**Bos taurus CCDC186 Coiled-coil domain containing 186**

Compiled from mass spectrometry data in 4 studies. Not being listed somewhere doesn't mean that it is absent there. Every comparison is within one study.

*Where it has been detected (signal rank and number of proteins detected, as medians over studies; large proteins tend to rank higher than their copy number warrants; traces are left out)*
- blastocyst [rank 1000 of 2000 (1 study)]
- testis [rank 1700 of 4400 (1 study)]
- kidney [rank 3100 of 5200 (1 study)]

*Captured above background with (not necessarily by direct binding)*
- immunoprecipitates from bovine testis | anti-alpha4s pull-down vs OX8 control antibody pull-down | 8.4x (n=4)